# ATPase WRNIP1 isoform 1 (WRNIP1) in Sus scrofa

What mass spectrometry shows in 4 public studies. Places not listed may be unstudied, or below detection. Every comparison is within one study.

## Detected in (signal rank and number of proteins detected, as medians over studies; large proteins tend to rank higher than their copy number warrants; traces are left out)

* granulosa cells: rank 1300 of 3700 (2 studies)
* pancreatic ductal organoids: rank 3700 of 8300 (1 study)
* endometrium: rank 3500 of 5100 (1 study)